Title: PP_4545 – 3-oxoacyl-(Acyl-carrier-protein) synthase III, putative, Pseudomonas putida [Q88EC1]

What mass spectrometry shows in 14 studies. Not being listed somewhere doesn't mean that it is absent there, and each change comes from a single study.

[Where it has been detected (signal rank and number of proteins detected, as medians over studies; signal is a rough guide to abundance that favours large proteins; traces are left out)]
  cultured cells | #450 of 2000 (14 studies, middle half 390 to 520)

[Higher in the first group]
  gacA deletion vs parent strain [engineered Pseudomonas putida KT2440 strain 2162 cells]: 1.7× (n=4)
  acetate vs glucose as carbon source [Pseudomonas putida KT2440 wild-type strain cultures]: 1.6× (n=3)

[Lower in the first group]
  acetate-evolved clone vs parental strain, both grown in 100 mM acetate [genome-reduced Pseudomonas putida KT2440 SEM1.4 cells grown on acetate minimal medium]: 1.6× (n=4)